## Amuc_0824, beta-galactosidase in Akkermansia muciniphila

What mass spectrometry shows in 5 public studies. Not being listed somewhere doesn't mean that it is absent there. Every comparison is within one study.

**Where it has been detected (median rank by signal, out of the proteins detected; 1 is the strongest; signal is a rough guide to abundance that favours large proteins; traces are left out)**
- cultured cells  no. 250 of 710 (3 studies, 26 to 290)
- feces (Mus musculus with Bacteroides caecimuris with Akkermansia muciniphila)  no. 640 of 3900 (1 study)

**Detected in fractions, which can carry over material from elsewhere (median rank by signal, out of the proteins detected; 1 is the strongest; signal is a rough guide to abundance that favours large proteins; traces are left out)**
- cultured cells, EV-free supernatant  no. 120 of 1000 (1 study)

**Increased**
- added Akkermansia muciniphila vs Bacteroides caecimuris alone, in control mice — feces of gnotobiotic mice colonized with Bacteroides caecimuris — quantified only in wild type, +Akkermansia (n=6)
- added Akkermansia muciniphila vs Bacteroides caecimuris alone, in Hsp60-deleted mice — feces of gnotobiotic mice colonized with Bacteroides caecimuris — quantified only in Hsp60 deletion, +Akkermansia (n=6)

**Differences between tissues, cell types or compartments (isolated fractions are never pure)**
- extracellular vesicles vs EV-free supernatant — secreted fractions of Akkermansia muciniphila culture medium — 15× lower (n=3)